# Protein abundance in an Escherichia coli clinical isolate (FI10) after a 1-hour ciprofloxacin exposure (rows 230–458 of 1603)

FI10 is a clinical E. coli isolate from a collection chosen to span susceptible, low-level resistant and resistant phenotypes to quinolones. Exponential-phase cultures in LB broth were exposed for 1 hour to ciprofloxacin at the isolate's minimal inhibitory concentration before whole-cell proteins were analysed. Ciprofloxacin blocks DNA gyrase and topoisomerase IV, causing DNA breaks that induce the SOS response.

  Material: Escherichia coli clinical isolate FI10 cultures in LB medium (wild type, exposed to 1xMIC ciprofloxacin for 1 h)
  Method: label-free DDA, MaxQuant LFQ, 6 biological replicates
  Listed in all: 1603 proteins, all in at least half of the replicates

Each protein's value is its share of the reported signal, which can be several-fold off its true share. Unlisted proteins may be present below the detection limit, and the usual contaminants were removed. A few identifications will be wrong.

gene	protein_name	share (%)	detected_in
tyrS	Tyrosine--tRNA ligase	0.083	6/6
FAZ83_06205	Oxidative damage protection protein	0.083	6/6
FAZ83_15015	Ketoacyl-ACP synthase III	0.083	6/6
FAZ83_10970	Iron-sulfur cluster biogenesis protein NfuA	0.081	6/6
accB	Acetyl-CoA carboxylase biotin carboxyl carrier protein	0.081	6/6
FAZ83_15400	ABC-F family ATPase	0.081	6/6
cydA	Cytochrome ubiquinol oxidase subunit I	0.08	6/6
zapB	Septal ring assembly protein ZapB	0.08	6/6
cysS	Cysteine--tRNA ligase	0.079	6/6
metQ	Methionine ABC transporter substrate-binding lipoprotein MetQ	0.079	6/6
hisS	Histidine--tRNA ligase	0.079	6/6
dapD	2,3,4,5-tetrahydropyridine-2,6-dicarboxylate N-succinyltransferase	0.078	6/6
dcrB	Phage sensitivity protein DcrB	0.078	6/6
sucD	Succinate--CoA ligase subunit alpha	0.078	6/6
lipA	Lipoyl synthase	0.077	6/6
clpB	ATP-dependent chaperone ClpB	0.076	6/6
yidC	Membrane protein insertase YidC	0.076	6/6
FAZ83_02035	KHG/KDPG aldolase	0.076	6/6
FAZ83_12945	Methyl-accepting chemotaxis protein	0.075	6/6
potD	Spermidine/putrescine ABC transporter substrate-binding protein PotD	0.075	6/6
FAZ83_16890	Multidrug efflux RND transporter permease subunit	0.075	6/6
FAZ83_16935	YbaB/EbfC family nucleoid-associated protein	0.075	6/6
FAZ83_02390	MltA-interacting protein	0.074	6/6
arcA	Two-component system response regulator ArcA	0.073	6/6
FAZ83_06805	Glucose/quinate/shikimate family membrane-bound PQQ-dependent dehydrogenase	0.073	6/6
galU	UTP--glucose-1-phosphate uridylyltransferase GalU	0.072	6/6
FAZ83_15875	FKBP-type peptidyl-prolyl cis-trans isomerase	0.071	6/6
fadL	Long-chain fatty acid transporter FadL	0.07	6/6
greA	Transcription elongation factor GreA	0.07	6/6
hscA	Fe-S protein assembly chaperone HscA	0.068	6/6
proQ	RNA chaperone ProQ	0.067	6/6
FAZ83_03810	Bifunctional glutathionylspermidine amidase/synthase	0.066	6/6
fabZ	3-hydroxyacyl-ACP dehydratase FabZ	0.066	6/6
FAZ83_03040	Grx4 family monothiol glutaredoxin	0.066	6/6
pepN	Aminopeptidase N	0.065	6/6
FAZ83_02015	Pyruvate kinase II	0.064	6/6
nuoF	NADH-quinone oxidoreductase subunit NuoF	0.064	6/6
FAZ83_11045	Hsp33 family molecular chaperone HslO	0.064	6/6
glmM	Phosphoglucosamine mutase	0.063	6/6
FAZ83_24255	L-seryl-tRNA(Sec) selenium transferase	0.063	3/6
grpE	Nucleotide exchange factor GrpE	0.063	6/6
ldhA	D-lactate dehydrogenase	0.062	6/6
FAZ83_03295	DUF1471 domain-containing protein	0.061	6/6
FAZ83_03245	DUF945 domain-containing protein	0.061	6/6
atpF	F0F1 ATP synthase subunit B	0.061	6/6
tolB	Tol-Pal system protein TolB	0.061	6/6
mnmG	tRNA uridine-5-carboxymethylaminomethyl(34) synthesis enzyme MnmG	0.061	6/6
rpsQ	30S ribosomal protein S17	0.061	6/6
hemY	Protoheme IX biogenesis protein HemY	0.06	6/6
zwf	Glucose-6-phosphate dehydrogenase	0.06	6/6
hldE	Bifunctional D-glycero-beta-D-manno-heptose-7-phosphate kinase/D-glycero-beta-D-manno-heptose 1-phosphate adenylyltransferase HldE	0.06	6/6
ptsH	Phosphocarrier protein Hpr	0.059	6/6
ldtB	L,D-transpeptidase	0.058	6/6
pal	Peptidoglycan-associated lipoprotein Pal	0.058	6/6
nusB	Transcription antitermination factor NusB	0.058	6/6
FAZ83_16925	Adenine phosphoribosyltransferase	0.058	6/6
fecA	Fe(3+) dicitrate transport protein FecA	0.058	6/6
yajC	Preprotein translocase subunit YajC	0.057	6/6
FAZ83_16710	YajQ family cyclic di-GMP-binding protein	0.057	6/6
FAZ83_12425	30S ribosomal protein S12 methylthiotransferase accessory protein YcaO	0.056	6/6
topA	Type I DNA topoisomerase	0.056	6/6
grcA	Autonomous glycyl radical cofactor GrcA	0.056	6/6
ilvC	Ketol-acid reductoisomerase	0.056	6/6
surA	Peptidylprolyl isomerase SurA	0.055	6/6
polA	DNA polymerase I	0.055	6/6
clpP	ATP-dependent Clp endopeptidase proteolytic subunit ClpP	0.055	6/6
btuB	TonB-dependent vitamin B12 receptor BtuB	0.054	6/6
luxS	S-ribosylhomocysteine lyase	0.054	6/6
fabA	Bifunctional 3-hydroxydecanoyl-ACP dehydratase/trans-2-decenoyl-ACP isomerase	0.054	6/6
FAZ83_09360	Single-stranded DNA-binding protein SSB1	0.054	6/6
rnb	Exoribonuclease II	0.053	6/6
bamC	Outer membrane protein assembly factor BamC	0.053	6/6
pyrH	UMP kinase	0.052	6/6
accD	Acetyl-CoA carboxylase, carboxyltransferase subunit beta	0.052	6/6
dsbA	Thiol:disulfide interchange protein DsbA	0.052	6/6
malP	Maltodextrin phosphorylase	0.052	6/6
FAZ83_01960	YebC/PmpR family DNA-binding transcriptional regulator	0.052	6/6
atpC	F0F1 ATP synthase subunit epsilon	0.052	6/6
prfC	Peptide chain release factor 3	0.051	6/6
FAZ83_19355	Ribonuclease PH	0.051	6/6
FAZ83_17515	DUF496 family protein	0.051	6/6
rhlB	ATP-dependent RNA helicase RhlB	0.051	6/6
hflC	Protease modulator HflC	0.051	6/6
glnH	Glutamine ABC transporter substrate-binding protein GlnH	0.05	6/6
hflK	FtsH protease activity modulator HflK	0.049	6/6
treC	Alpha,alpha-phosphotrehalase	0.049	6/6
guaC	GMP reductase	0.049	6/6
srmB	ATP-dependent RNA helicase SrmB	0.049	6/6
sdaA	L-serine ammonia-lyase	0.049	6/6
pepA	Leucyl aminopeptidase	0.049	6/6
FAZ83_06795	Carbonate dehydratase	0.049	6/6
nifJ	Pyruvate:ferredoxin (Flavodoxin) oxidoreductase	0.047	6/6
pmbA	Metalloprotease PmbA	0.047	6/6
glyQ	Glycine--tRNA ligase subunit alpha	0.047	6/6
mdoG	Glucans biosynthesis protein MdoG	0.046	6/6
speB	Agmatinase	0.046	6/6
rpiA	Ribose-5-phosphate isomerase RpiA	0.045	6/6
ihfA	Integration host factor subunit alpha	0.045	6/6
maoP	Macrodomain Ori organization protein MaoP	0.045	6/6
secY	Preprotein translocase subunit SecY	0.045	6/6
FAZ83_08455	Xanthine phosphoribosyltransferase	0.044	6/6
ppiB	Peptidylprolyl isomerase B	0.044	6/6
tgt	tRNA guanosine(34) transglycosylase Tgt	0.044	6/6
FAZ83_20435	Phosphoenolpyruvate carboxylase	0.044	6/6
ubiE	Bifunctional demethylmenaquinone methyltransferase/2-methoxy-6-polyprenyl-1,4-benzoquinol methylase UbiE	0.044	6/6
FAZ83_25580	Nucleoside-specific channel-forming protein Tsx	0.044	6/6
menB	1,4-dihydroxy-2-naphthoyl-CoA synthase	0.044	6/6
rbfA	30S ribosome-binding factor RbfA	0.043	6/6
FAZ83_12400	(D)CMP kinase	0.043	6/6
FAZ83_23450	YncE family protein	0.043	6/6
gltA	Citrate (Si)-synthase	0.043	6/6
rcsB	Transcriptional regulator RcsB	0.042	6/6
FAZ83_00715	Aspartate-semialdehyde dehydrogenase	0.042	6/6
plaP	Putrescine/proton symporter PlaP	0.041	6/6
glpQ	Glycerophosphodiester phosphodiesterase	0.041	6/6
fur	Ferric iron uptake transcriptional regulator	0.041	6/6
carB	Carbamoyl-phosphate synthase large subunit	0.041	6/6
galF	UTP--glucose-1-phosphate uridylyltransferase GalF	0.041	6/6
FAZ83_23150	Peptide deformylase	0.04	6/6
pepQ	Xaa-Pro dipeptidase	0.04	6/6
ftsY	Signal recognition particle-docking protein FtsY	0.04	6/6
serC	3-phosphoserine/phosphohydroxythreonine transaminase	0.04	6/6
minD	Septum site-determining protein MinD	0.04	6/6
FAZ83_03200	Adenosine deaminase	0.04	6/6
FAZ83_07530	Thioredoxin-dependent thiol peroxidase	0.04	6/6
sdhA	Succinate dehydrogenase flavoprotein subunit	0.04	6/6
pssA	CDP-diacylglycerol--serine O-phosphatidyltransferase	0.04	6/6
FAZ83_16735	Cytochrome o ubiquinol oxidase subunit I	0.039	6/6
rsmG	16S rRNA (Guanine(527)-N(7))-methyltransferase RsmG	0.039	6/6
FAZ83_19360	YicC family protein	0.039	6/6
iscR	Fe-S cluster assembly transcriptional regulator IscR	0.039	6/6
ihfB	Integration host factor subunit beta	0.039	6/6
gshB	Glutathione synthase	0.039	6/6
cdd	Cytidine deaminase	0.038	6/6
crp	cAMP-activated global transcriptional regulator CRP	0.038	6/6
FAZ83_11005	RNA-binding transcriptional accessory protein	0.038	6/6
hmpA	NO-inducible flavohemoprotein	0.038	6/6
yebG	DNA damage-inducible protein YebG	0.038	6/6
ptsG	PTS glucose transporter subunit IIBC	0.038	6/6
ghrA	Glyoxylate/hydroxypyruvate reductase GhrA	0.038	6/6
deoC	Deoxyribose-phosphate aldolase	0.038	6/6
FAZ83_13370	Sugar-phosphatase	0.038	6/6
FAZ83_23520	Rhodanese-like domain-containing protein	0.037	6/6
thiI	tRNA 4-thiouridine(8) synthase ThiI	0.037	6/6
FAZ83_21505	Ribonuclease R	0.037	6/6
rimO	30S ribosomal protein S12 methylthiotransferase RimO	0.037	6/6
FAZ83_11195	Nitrite reductase large subunit	0.037	6/6
trmG	Bifunctional tRNA (Adenosine(37)-C2)-methyltransferase TrmG/ribosomal RNA large subunit methyltransferase RlmN	0.037	6/6
cheA	Chemotaxis protein CheA	0.037	6/6
lptD	LPS assembly protein LptD	0.037	6/6
aroK	Shikimate kinase AroK	0.036	6/6
FAZ83_14675	Iron uptake system protein EfeO	0.036	6/6
deoA	Thymidine phosphorylase	0.036	6/6
FAZ83_15990	Class 1 fructose-bisphosphatase	0.036	6/6
dinI	DNA damage-inducible protein I	0.036	6/6
FAZ83_16750	Uncharacterized protein	0.036	6/6
hemB	Porphobilinogen synthase	0.036	6/6
lpcA	D-sedoheptulose 7-phosphate isomerase	0.035	6/6
bamB	Outer membrane protein assembly factor BamB	0.035	6/6
FAZ83_01445	Fused PTS fructose transporter subunit IIA/HPr protein	0.035	6/6
FAZ83_16065	2-iminobutanoate/2-iminopropanoate deaminase	0.035	6/6
nfsB	Oxygen-insensitive NAD(P)H nitroreductase	0.034	6/6
FAZ83_02920	Major outer membrane lipoprotein	0.034	6/6
ftnA	Non-heme ferritin	0.034	6/6
gorA	Glutathione-disulfide reductase	0.034	6/6
pdxB	4-phosphoerythronate dehydrogenase PdxB	0.034	6/6
FAZ83_08960	S-(Hydroxymethyl)glutathione dehydrogenase	0.034	6/6
FAZ83_21835	YihA family ribosome biogenesis GTP-binding protein	0.034	6/6
narL	Two-component system response regulator NarL	0.034	6/6
FAZ83_10045	DUF493 family protein	0.034	6/6
FAZ83_02135	Carboxy terminal-processing peptidase	0.033	6/6
degP	Serine endoprotease DegP	0.033	6/6
FAZ83_14195	Peptidylprolyl isomerase C	0.033	6/6
fldA	Flavodoxin FldA	0.033	6/6
mqo	Malate dehydrogenase (Quinone)	0.033	6/6
apbC	Iron-sulfur cluster carrier protein ApbC	0.033	6/6
FAZ83_11785	DUF3053 domain-containing protein	0.033	6/6
manX	PTS mannose transporter subunit IIAB	0.032	6/6
FAZ83_04735		0.032	6/6
FAZ83_06800	Hypoxanthine phosphoribosyltransferase	0.032	6/6
bglX	Beta-glucosidase BglX	0.032	6/6
ompC	Porin OmpC	0.032	6/6
lolA	Outer membrane lipoprotein chaperone LolA	0.032	6/6
FAZ83_11120	Ribulose-phosphate 3-epimerase	0.032	6/6
dapA	4-hydroxy-tetrahydrodipicolinate synthase	0.031	6/6
mscS	Small-conductance mechanosensitive channel MscS	0.031	6/6
FAZ83_03255	Fumarate hydratase	0.031	6/6
xthA	Exodeoxyribonuclease III	0.031	6/6
gcvP	Aminomethyl-transferring glycine dehydrogenase	0.031	6/6
helD	DNA helicase IV	0.031	6/6
manA	Mannose-6-phosphate isomerase	0.03	6/6
FAZ83_09940	PhoH family protein	0.03	6/6
mnmE	tRNA uridine-5-carboxymethylaminomethyl(34) synthesis GTPase MnmE	0.03	6/6
pyrF	Orotidine-5-phosphate decarboxylase	0.03	6/6
nemA	N-ethylmaleimide reductase	0.03	6/6
FAZ83_23155	Methionyl-tRNA formyltransferase	0.03	6/6
dnaJ	Molecular chaperone DnaJ	0.03	6/6
seqA	Replication initiation negative regulator SeqA	0.03	6/6
hslV	ATP-dependent protease subunit HslV	0.029	6/6
slyB	Outer membrane lipoprotein SlyB	0.029	6/6
ygfZ	tRNA-modifying protein YgfZ	0.029	6/6
mtlD	Mannitol-1-phosphate 5-dehydrogenase	0.029	6/6
ruvA	Holliday junction branch migration protein RuvA	0.029	6/6
mpl	UDP-N-acetylmuramate:L-alanyl-gamma-D-glutamyl-meso-diaminopimelate ligase	0.029	6/6
argG	Argininosuccinate synthase	0.029	6/6
FAZ83_09270	Glycerol-3-phosphate 1-O-acyltransferase	0.029	6/6
tdcE	2-ketobutyrate formate-lyase/pyruvate formate-lyase	0.029	6/6
yeiP	Elongation factor P-like protein YeiP	0.029	6/6
clpA	ATP-dependent Clp protease ATP-binding subunit ClpA	0.029	6/6
narH	Nitrate reductase subunit beta	0.028	6/6
FAZ83_06705	RNA polymerase-binding transcription factor DksA	0.028	6/6
FAZ83_04960	DUF1043 family protein	0.028	6/6
mdoH	Glucans biosynthesis glucosyltransferase MdoH	0.028	6/6
FAZ83_03910	Alcohol dehydrogenase	0.028	6/6
wzzB	LPS O-antigen chain length determinant protein WzzB	0.028	6/6
psd	Phosphatidylserine decarboxylase	0.027	6/6
rhlE	ATP-dependent RNA helicase RhlE	0.027	6/6
uvrD	DNA helicase II	0.027	6/6
ispG	Flavodoxin-dependent (E)-4-hydroxy-3-methylbut-2-enyl-diphosphate synthase	0.027	6/6
FAZ83_09050	D-alanine--D-alanine ligase A	0.027	6/6
map	Type I methionyl aminopeptidase	0.027	6/6
ruvB	Holliday junction branch migration DNA helicase RuvB	0.027	6/6
FAZ83_14110	NAD-dependent malic enzyme	0.027	6/6
FAZ83_08310	tRNA/rRNA methyltransferase	0.027	6/6
grxC	Glutaredoxin 3	0.027	6/6
ppiA	Peptidylprolyl isomerase A	0.027	6/6
rlmKL	Bifunctional 23S rRNA (Guanine(2069)-N(7))-methyltransferase RlmK/23S rRNA (Guanine(2445)-N(2))-methyltransferase RlmL	0.027	6/6
folE	GTP cyclohydrolase I FolE	0.027	6/6
mutS	DNA mismatch repair protein MutS	0.027	6/6